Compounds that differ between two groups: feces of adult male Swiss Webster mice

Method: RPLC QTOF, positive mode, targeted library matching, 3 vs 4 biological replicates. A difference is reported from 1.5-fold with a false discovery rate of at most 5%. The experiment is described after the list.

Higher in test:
Elaidic acid or Oleic acid or Petroselinic acid: 410×, 3/3 agree; Erythritol or Threitol: 100×, 3/3 agree; Nicotinic acid or Picolinic acid: 75×, 3/3 agree; Inosine: 62×, 3/3 agree; Aminobutyric acid: 58×, 3/3 agree; N-Acetylaspartic acid: 46×, 3/3 agree; 1-Methylhydantoin: 35×, 3/3 agree; 2-(4-Hydroxyphenyl)propionic acid: 33×, 3/3 agree; N-Acetylasparagine: 29×, 3/3 agree; 2-Oxindole: 26×, 3/3 agree; Lumichrome: 24×, 3/3 agree; Hypoxanthine: 22×, 3/3 agree; 4-Hydroxyphenylacetic acid: 20×, 3/3 agree; Citrulline: 20×, 3/3 agree; Uracil: 18×, 3/3 agree; N-Acetylglutamic acid: 18×, 3/3 agree; Deoxycarnitine: 16×, 3/3 agree; Riboflavin: 15×, 3/3 agree.
Quinaldic acid: 15×, 3/3 agree; 3-Phenylpropionylglycine: 14×, 3/3 agree; Putrescine: 13×, 3/3 agree; Succinic acid: 11×, 3/3 agree; Pantothenic acid: 11×, 3/3 agree; p-Anisaldehyde: 8.9×, 3/3 agree; 1,3-Diaminopropane: 8.6×, 3/3 agree; Ornithine: 6.2×, 3/3 agree; 6-Hydroxynicotinic acid: 5.6×, 3/3 agree; Indoleacetic acid: 5.4×, 3/3 agree; N-Acetyltyrosine: 5.3×, 3/3 agree; CAR 3:0: 4.2×, 3/3 agree; Indolelactic acid: 4×, 3/3 agree; Deoxyuridine: 4×, 3/3 agree; Indolepropionic acid: 3.9×, 3/3 agree; Tyramine: 3.9×, 3/3 agree; Pyridoxine: 3.9×, 3/3 agree; Spermidine: 3.8×, 3/3 agree.
N-Acetylhexosamine: 3.2×, 3/3 agree; Alanine or Beta-Alanine or Sarcosine: 2.7×, 3/3 agree; Glutamic acid or N-Methyl-aspartic acid: 2.6×, 3/3 agree; Ferulic acid: 2.6×, 3/3 agree; 4-Acetamidobutanoic acid: 2.5×, 3/3 agree; Gallic acid: 2.3×, 3/3 agree; Bicine: 2.2×, 3/3 agree; 4-Pyridoxic acid: 2×, 3/3 agree; 4-Hydroxybenzaldehyde: 1.9×, 3/3 agree.

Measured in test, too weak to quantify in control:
N-Acetylmuramic acid: 3/3 replicates; Phenolsulfonic acid: 3/3 replicates.

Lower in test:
2-Aminoadipic acid: 1100×, 3/3 agree; Disaccharide: 970×, 3/3 agree; 1,6-Anhydroglucose: 500×, 3/3 agree; Allantoin: 66×, 3/3 agree; Creatinine: 41×, 3/3 agree; Maltotriose or Raffinose: 32×, 3/3 agree; O-Acetylserine: 23×, 3/3 agree; Methylnicotinic acid: 23×, 3/3 agree; 3-Hydroxypropionic acid: 22×, 3/3 agree; Cystine: 21×, 3/3 agree; Gluconolactone or Gulonic acid gamma-lactone: 21×, 3/3 agree; Galactitol or Mannitol: 16×, 3/3 agree; Asparagine: 16×, 3/3 agree; Guanosine: 13×, 3/3 agree; 1-Methylnicotinamide: 11×, 3/3 agree; Cytidine: 9.4×, 2/2 agree; Rhamnose or Fucose: 6.9×, 3/3 agree; Hexose: 5.4×, 3/3 agree; 2,6-Dimethoxybenzoic acid: 5.2×, 3/3 agree; Creatine: 4.7×, 3/3 agree; Arabitol or Xylitol: 4.2×, 3/3 agree; Glutamine: 3.8×, 3/3 agree; Histidine: 3.7×, 3/3 agree; Choline: 3.5×, 3/3 agree; Arginine: 3.3×, 3/3 agree; N-Acetylneuraminic acid: 3.3×, 3/3 agree.
Glycerophosphocholine: 3.2×, 3/3 agree; Hexose phosphate: 3.1×, 3/3 agree; Indolepyruvic acid: 2.8×, 3/3 agree; Serine: 2.7×, 3/3 agree; N-Acetylmethionine: 2.7×, 3/3 agree; Dopamine: 2.6×, 3/3 agree; 4-Guanidinobutanoic acid: 2.6×, 3/3 agree; Carnitine: 2.5×, 3/3 agree; Proline: 2.4×, 3/3 agree; Hexosamine: 2.4×, 3/3 agree; Vanillic acid: 2.4×, 3/3 agree; Tryptophan: 2.3×, 3/3 agree; Adenosine: 2.2×, 3/3 agree; 4-Chlorophenylalanine: 2×, 3/3 agree; N6,N6,N6-Trimethyllysine: 2×, 3/3 agree; 5-Hydroxytryptophan: 1.7×, 3/3 agree; Adipic acid: 1.7×, 3/3 agree.

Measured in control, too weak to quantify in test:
Valine: 4/4 replicates; Deoxycytidine: 4/4 replicates; Acetylcarnitine: 4/4 replicates.

The comparison: conventional microbiota vs germ-free. Feces from male Swiss Webster mice carrying a conventional mouse microbiota were compared with feces from germ-free mice of the same strain. Germ-free mice lack all microbes, so this contrast shows the full footprint of a complex gut community on fecal chemistry. Metabolites were assigned by matching to authentic standards.

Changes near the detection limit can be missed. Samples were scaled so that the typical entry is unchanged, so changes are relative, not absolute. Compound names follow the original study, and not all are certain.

Disaccharides and 1,6-anhydroglucose fall by hundreds-fold with a microbiota, and other carbohydrates such as maltotriose/raffinose also fall. Microbial fermentation products rise, including 4-hydroxyphenylacetic acid, indoleacetic acid, putrescine and succinic acid. Conventional mice are not kept in sterile isolators, so housing differs between the groups as well as colonization.